## Aoc3 (Amine oxidase [copper-containing] 3) in Mus musculus

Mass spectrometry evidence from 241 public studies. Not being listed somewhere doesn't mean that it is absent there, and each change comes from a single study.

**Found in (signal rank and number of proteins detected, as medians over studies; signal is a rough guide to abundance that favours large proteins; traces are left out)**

- gonadal white adipose tissue: rank 2 of 1000 (1 study)
- gonadal white adipocytes: rank 17 of 7600 (1 study)
- superior mesenteric artery: rank 11 of 2400 (1 study)
- epididymal white adipose tissue: rank 18 of 4800 (5 studies, 9 to 220)
- gonadal adipose tissue: rank 23 of 6400 (1 study)
- subcutaneous adipose tissue: rank 23 of 6200 (2 studies, 16 to 30)
- visceral adipose tissue: rank 30 of 6300 (2 studies, 17 to 42)
- subcutaneous white adipose tissue: rank 42 of 6100 (3 studies, 34 to 47)
- aortic root: rank 62 of 2400 (1 study)
- thoracic aorta: rank 86 of 4400 (2 studies, 52 to 120)
- middle cerebral artery: rank 43 of 1100 (1 study)
- aortic arch: rank 55 of 1700 (3 studies, 54 to 170)
- small mesenteric artery: rank 44 of 1100 (1 study)
- adipose tissue: rank 120 of 6500 (1 study)
- aorta: rank 96 of 2800 (6 studies, 26 to 210)
- carotid artery: rank 32 of 300 (1 study)
- intestinal smooth muscle: rank 62 of 960 (1 study)
- back skin dermis: rank 93 of 1900 (1 study)
- cecum: rank 170 of 4200 (1 study)
- brown adipose tissue: rank 170 of 3800 (12 studies, middle half 150 to 210)
- mammary xenograft tumor (Homo sapiens with Mus musculus): rank 260 of 8100 (1 study)
- circle of Willis: rank 190 of 4000 (1 study)
- stomach: rank 280 of 7700 (3 studies, 270 to 610)
- large intestine: rank 320 of 7300 (1 study)
- colon: rank 230 of 3300 (12 studies, middle half 180 to 400)
- distal colon: rank 330 of 6000 (1 study)
- proximal colon: rank 340 of 5900 (1 study)
- ear dermis: rank 210 of 2000 (1 study)
- lymph node fibroblastic reticular cells: rank 270 of 2800 (1 study)
- colon (Mus musculus with Citrobacter rodentium): rank 480 of 4700 (1 study)
- tendon: rank 380 of 3000 (2 studies, 160 to 600)
- small intestine: rank 620 of 5200 (3 studies, 400 to 1100)
- cerebral microvessels: rank 430 of 2300 (1 study)
- kidney glomerulus: rank 850 of 8800 (1 study)
- intestinal crypt (Paneth cell-enriched): rank 320 of 1000 (1 study)
- ovary: rank 850 of 6900 (2 studies, 510 to 1200)
- ileum: rank 410 of 1600 (3 studies, 67 to 520)
- jejunum: rank 790 of 5400 (3 studies, 340 to 860)
- muscle: rank 770 of 3500 (2 studies, 760 to 780)
- back skin: rank 790 of 3600 (1 study)
- sublingual gland: rank 830 of 3900 (1 study)
- right atrium: rank 1000 of 5500 (2 studies, 720 to 1300)
- glomeruli: rank 1400 of 9700 (1 study)
- sciatic nerve: rank 1100 of 6400 (5 studies, 990 to 1500)
- submandibular gland: rank 900 of 3900 (1 study)
- 3T3-L1 adipocytes: rank 690 of 2200 (1 study)
- cecal submucosal edema: rank 700 of 2100 (1 study)
- soleus muscle: rank 1000 of 4200 (7 studies, 530 to 1200)
- triceps brachii muscle: rank 710 of 2000 (1 study)
- intestine: rank 1300 of 6000 (4 studies, 250 to 2100)
- skin: rank 880 of 2700 (3 studies, 710 to 1100)
- skeletal muscle: rank 1000 of 3500 (14 studies, middle half 650 to 1400)
- prostate: rank 980 of 3100 (2 studies, 890 to 1100)
- brain endothelial cells: rank 1200 of 4300 (5 studies, 540 to 2800)
- forebrain: rank 1600 of 7600 (1 study)
- paw skin: rank 1500 of 6900 (2 studies, 1400 to 1600)
- ileum (Mus musculus with Schistosoma mansoni): rank 630 of 1100 (1 study)
- muscle-tendon junction: rank 1200 of 3400 (1 study)
- spleen: rank 1800 of 7400 (8 studies, middle half 1700 to 2800)
- testis: rank 1600 of 5900 (7 studies, 730 to 2400)
- lung: rank 1600 of 5700 (19 studies, middle half 1100 to 2100)
- left atrium: rank 1600 of 5300 (2 studies, 960 to 2100)
- alveolar type 2 cells: rank 1300 of 3700 (1 study)
- flexor digitorum brevis muscle: rank 890 of 1700 (1 study)
- diaphragm: rank 1700 of 6100 (1 study)
- mesangial cells: rank 1300 of 3500 (1 study)
- neuroblastoma tumor: rank 2000 of 8200 (2 studies, 1800 to 2200)
- heart infarct border zone: rank 1200 of 2900 (1 study)
- intestinal villus: rank 720 of 1000 (1 study)
- quadriceps muscle: rank 1500 of 4000 (3 studies, 930 to 1500)
- heart left ventricle: rank 1600 of 5000 (3 studies, 1100 to 1800)
- tibialis anterior muscle: rank 1100 of 2400 (2 studies, 920 to 1400)
- right ventricle: rank 1600 of 4900 (3 studies, 1200 to 1900)
- heart: rank 1500 of 3900 (27 studies, middle half 1100 to 2000)
- gastrocnemius muscle: rank 1300 of 3100 (6 studies, 710 to 1600)
- extensor digitorum longus muscle: rank 1400 of 3400 (2 studies, 1100 to 1700)
- thymus: rank 2200 of 7900 (2 studies, 1100 to 3300)
- cardiomyocytes: rank 1500 of 3900 (2 studies, 1000 to 2100)
- left ventricle: rank 1700 of 4800 (5 studies, 1200 to 2000)
- forepaw: rank 1500 of 3500 (1 study)
- rectus femoris muscle: rank 1300 of 2700 (1 study)
- pancreas: rank 2200 of 7000 (3 studies, 1900 to 2800)
- intestinal crypts: rank 1700 of 3800 (2 studies, 640 to 2800)
- glomerulus: rank 2000 of 5100 (4 studies, 1000 to 3000)
- lung neutrophils: rank 1800 of 3800 (1 study)
- kidney: rank 2200 of 5800 (17 studies, middle half 1600 to 2600)
- skeletal muscle fibers: rank 1200 of 1800 (1 study)
- spermatogonia: rank 2500 of 7300 (1 study)
- dorsal root ganglion: rank 2900 of 7900 (3 studies, 630 to 3300)
- calvaria: rank 2300 of 4600 (1 study)
- intestinal epithelial cells: rank 3000 of 7300 (1 study)
- NIH-3T3 cells: rank 3200 of 6800 (1 study)
- sperm: rank 2700 of 4600 (2 studies, 2700 to 2800)
- colon epithelial cells: rank 2800 of 4700 (1 study)
- embryonic fibroblasts: rank 3900 of 8900 (2 studies, 2700 to 5200)
- pericytes: rank 3000 of 5000 (1 study)
- liver: rank 3600 of 7200 (9 studies, middle half 2600 to 4100)
- pancreatic islets: rank 3300 of 5900 (3 studies, 1300 to 3900)
- fibroblasts: rank 3900 of 7900 (1 study)
- brain: rank 3500 of 5900 (7 studies, 2200 to 6400)
- pelvis: rank 3700 of 6100 (1 study)
- hippocampus: rank 4300 of 7000 (2 studies, 4000 to 4500)
- spinal cord: rank 4400 of 6900 (1 study)
- spermatocytes: rank 4600 of 7000 (1 study)
- hypothalamus: rank 4700 of 6700 (2 studies, 4300 to 5000)

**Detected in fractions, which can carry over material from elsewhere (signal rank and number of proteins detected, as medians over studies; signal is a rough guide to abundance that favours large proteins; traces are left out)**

- adipocytes, extracellular vesicles: rank 1 of 1800 (1 study)
- gonadal white adipocytes, culture medium: rank 31 of 6900 (1 study)
- lung, extracellular vesicles: rank 65 of 2600 (1 study)
- urinary bladder, integral membranes: rank 110 of 1800 (1 study)
- brown adipocytes, mitochondria: rank 210 of 3200 (1 study)
- brain microvessels, microvascular fragments: rank 440 of 9100 (1 study)
- brown adipose tissue, mitochondria: rank 170 of 1200 (5 studies, 91 to 370)
- intestine, integral membranes: rank 230 of 1900 (1 study)
- skeletal muscle, integral membranes: rank 230 of 1100 (1 study)
- heart, membranes: rank 500 of 4900 (1 study)
- brain and spinal cord, myelin: rank 780 of 4400 (1 study)
- lung, integral membranes: rank 560 of 2200 (1 study)
- pancreas, soluble fraction: rank 900 of 4000 (1 study)
- primary myoblasts, cytoplasm: rank 1100 of 3800 (1 study)

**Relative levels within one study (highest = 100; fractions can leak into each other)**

- mesangial cells 100, podocytes 18, glomerular endothelial cells 15
- intestinal smooth muscle 100, intestinal crypt (Paneth cell-enriched) 28, intestinal villus 7
- tendon 100, muscle-tendon junction 7, skeletal muscle 3
- kidney 100, brain 43, liver 30
- gonadal adipose tissue 100, subcutaneous white adipose tissue 81, stomach 13, large intestine 11, down to brain 1
- sciatic nerve 100, paw skin 65, dorsal root ganglion 21, dorsal spinal cord 2

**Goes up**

- adenine-induced chronic kidney disease vs control diet, both vehicle-treated [tibial bone marrow of adult male C57BL/6JCrl mice]: 1.9× (n=5)
- 4 weeks vs 1 week of age [brain of C57BL/6J mice]: quantified only in 4 weeks (n=9)
- heterozygous Chchd10 mutant knock-in vs wild type [heart tissue of mice]: 1.4× (n=4)
- CMTR1 conditional knockout (Emx1-Cre) vs wild type [hippocampus of 10-week-old male mice]: 1.4× (n=4)
- high-fat diet-induced obesity vs chow-fed control [inguinal white adipose tissue of adult male C57BL/6J mice]: 1.8× (n=5)
- beta-cell Vps41 knockout vs floxed control [pancreatic islets of female mice]: 2.6× (n=3)
- 14-week-old vs 4-week-old females [sciatic nerve of C57BL/6J mice]: 1.9× (n=3)
- 4 weeks vs 1 week of age [spleen of C57BL/6J mice]: 2.3× (n=10)
- human aromatase overexpression (AROM+) vs wild type [testis of 11-month-old male mice]: 1.8× (n=3)
- NHWD870 (4 mg/kg, 3 weeks) vs untreated [testis of six-week-old male C57 mice]: 1.3× (n=3)

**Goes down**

- Lactobacillus reuteri lysate vs untreated, day 8 of differentiation [3T3-L1 adipocytes differentiated in culture]: 2.3× (n=4)
- obese vs lean mice, SEC-isolated AdEVs [adipocyte-derived extracellular vesicles from epididymal white adipose tissue of male C57BL/6J mice, isolated by size-exclusion chromatography]: 2× (n=4)
- high-fat diet vs normal chow diet [aorta arch of adult male Ldlr-/- mice]: 1.7× (n=5)
- angiotensin II infusion vs saline [aorta segments of adult male Apoe-/- mice]: 2.4× (n=48)
- angiotensin II infusion vs saline [aorta segments of adult male Ldlr-/- mice]: 2.2× (n=48)
- high-fat diet vs regular chow diet, 6 months [aorta of Ldlr-deficient mice]: 2.2× (n=4)
- smooth muscle Srf knockout vs Cre-negative control [whole aorta of Srf-floxed mice treated with tamoxifen]: 1.9× (n=6)
- bispecific anti-sclerostin/DKK1 antibody vs vehicle, in chronic kidney disease mice [tibial bone marrow of adult male C57BL/6JCrl mice]: 2.3× (n=5)
- cold (6 °C) for 3 days vs thermoneutrality (30 °C) [crude mitochondrial fraction from brown adipose tissue of adult mice]: 2.1× (n=3)
- cold (6 °C) for 7 days vs thermoneutrality (30 °C) [crude mitochondrial fraction from brown adipose tissue of adult mice]: 1.8× (n=3)
- germline Ucp1 knockout vs wild type [brown adipose tissue of adult mice]: 1.4× (n=8)
- unstable plaque vs healthy plaque-free artery [carotid artery and aortic vessel segments of ApoE-/- C57BL/6J mice on a high-fat diet after tandem stenosis surgery]: 3.6× (n=8)
- 8 weeks high-fat diet vs 8 weeks regular chow [epididymal visceral white adipose tissue of mice]: 3× (n=5)
- 4 weeks high-fat diet then 4 weeks chow vs 8 weeks regular chow [epididymal visceral white adipose tissue of mice]: 5.6× (n=5)
- medium from Atg7 knockout adipocytes vs medium from wild type adipocytes, both on high-fat diet [medium conditioned for 24 h by gonadal white adipose tissue adipocytes from high-fat-diet-fed mice]: 6.3× (n=4)
- wild-type Citrobacter rodentium infection vs uninfected [intestinal epithelial cells isolated from the colon of mice]: 1.8× (n=2)
- spared nerve injury vs sham surgery, 14 days after [sciatic nerve of 4-week-old female mice]: 1.9× (n=5)
- cold (5 °C) vs thermoneutral (30 °C), 3 weeks [subcutaneous white adipose tissue of male C57BL/6J mice]: 1.5× (n=5)
- smooth muscle-specific LRP1 knockout vs wild type [superior mesenteric artery of 14-week-old mice]: 12× (n=4)
- high-fat diet vs control diet [visceral white adipose tissue of adult male C57BL/6 mice]: 2.5× (n=6)
- high-fat diet in low responders vs control diet [visceral white adipose tissue of adult male C57BL/6 mice]: 1.9× (n=6)

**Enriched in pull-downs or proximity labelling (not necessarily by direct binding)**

- astrocyte TurboID endfoot pull-down vs tdTomato control pull-down, both LPS-injected [streptavidin pull-downs of biotinylated proteins from isolated cortical blood vessels of adult mice with astrocyte-specific AAV expression]: quantified only in TurboID LPS (n=3)
- B2 SINE 5' fragment RNA pull-down vs biotin-only pull-down [sciatic nerve axoplasm of mice, pulled down with biotinylated RNA]: 2.9× (n=3)

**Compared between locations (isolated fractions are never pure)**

- brain capillary fraction vs whole brain lysate [Mus musculus]: 4.1× higher (n=4)
- isolated brain endothelial cells vs full brain tissue [Mus musculus]: 13× higher (n=4)
- dorsal spinal cord vs dorsal root ganglia [Mus musculus]: 11× lower (n=6)
- crypt region (Paneth cell-enriched) vs villi [laser-capture microdissected regions of mouse small intestine]: 2.6× higher (n=3)
- crypt region (Paneth cell-enriched) vs smooth muscle [laser-capture microdissected regions of mouse small intestine]: 3.5× lower (n=3)
- kidney vs brain [Mus musculus]: 2.3× higher (n=2)
- liver vs brain [Mus musculus]: 1.5× lower (n=2)
- mesangial cells vs endothelial cells [Mus musculus]: 6.9× higher (n=5)
- epithelial cell-enriched fraction vs whole jejunum tissue [Mus musculus]: 7.6× lower (n=9)
- tendon vs central muscle [soleus muscle of mice, dissected into parts]: 37× higher (n=4)
- tendon vs muscle-tendon junction [soleus muscle of mice, dissected into parts]: 12× higher (n=4)